## LOC100282885 – Elongation factor 1-beta in Zea mays

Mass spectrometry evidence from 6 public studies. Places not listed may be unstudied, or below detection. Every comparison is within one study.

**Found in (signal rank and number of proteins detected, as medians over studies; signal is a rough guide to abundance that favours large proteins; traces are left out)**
* root (Zea mays with Herbaspirillum seropedicae); rank 140 of 1000 (1 study)
* leaf; rank 290 of 1500 (3 studies, 160 to 320)
* root; rank 340 of 1700 (2 studies, 330 to 360)
* leaf (Zea mays with Bipolaris maydis); rank 310 of 680 (1 study)

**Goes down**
* leaves of popcorn maize seedlings of the osmotic-sensitive inbred line 1877-3; PEG osmotic stress vs control in sensitive line: 2.3-fold (n=3)